## MNS3 – Mannosyl-oligosaccharide 1,2-alpha-mannosidase MNS3 in Arabidopsis thaliana [Q93Y37]

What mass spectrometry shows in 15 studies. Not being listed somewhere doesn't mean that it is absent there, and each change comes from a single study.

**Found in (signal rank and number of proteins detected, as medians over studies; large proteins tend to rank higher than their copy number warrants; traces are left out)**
whole plant: rank 2500 of 10000 (1 study)
seed: rank 3200 of 7800 (1 study)
leaf epidermis (Arabidopsis thaliana with Fusarium graminearum): rank 2300 of 3600 (1 study)
root: rank 3500 of 7600 (3 studies, 2600 to 4700)
seedling: rank 2800 of 4800 (4 studies, 2100 to 2900)

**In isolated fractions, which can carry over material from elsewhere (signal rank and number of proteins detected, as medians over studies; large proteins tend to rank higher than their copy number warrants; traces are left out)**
seed, monosomes: rank 950 of 6300 (1 study)

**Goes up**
leaves of 28-day-old Arabidopsis thaliana plants; pNHP1 line vs wild type: 2.1× (n=3)
leaves of 28-day-old Arabidopsis thaliana plants; pNHP2 line vs wild type: 2.1× (n=3)
seedlings of Arabidopsis thaliana Col-0; 150 mM NaCl for 2 days vs untreated, in Col-0: 2× (n=3)
Arabidopsis thaliana Col-0 plants; nitrogen starvation vs control with nitrogen: 1.5× (n=4)
Arabidopsis thaliana plants; nitrogen starvation vs control with nitrogen, in atg8 nine-gene mutant: 1.6× (n=4)

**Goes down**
seeds of Arabidopsis thaliana accession Cvi-0; imbibed (48 h) vs after-ripened seeds, monosomal fraction: 3.1× (n=3)
seeds of Arabidopsis thaliana accession Cvi-0 vs seeds of Arabidopsis thaliana accession Col-0; Cvi-0 vs Col-0, imbibed seeds, polysomal fraction: 2.3× (n=3)

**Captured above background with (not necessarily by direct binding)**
streptavidin pull-downs from roots of Arabidopsis thaliana seedlings fed biotin; CASP1-TurboID vs cytosolic TurboID: quantified only in CASP1-TurboID (n=3)
streptavidin pull-downs from roots of Arabidopsis thaliana seedlings fed biotin; CASP1-TurboID vs plasma membrane TurboID (SYP122): quantified only in CASP1-TurboID (n=3)
click-enriched newly synthesized proteins from Arabidopsis thaliana seedlings; AHA-labelled click enrichment vs no-AHA control: quantified only in AHA unstressed (n=4)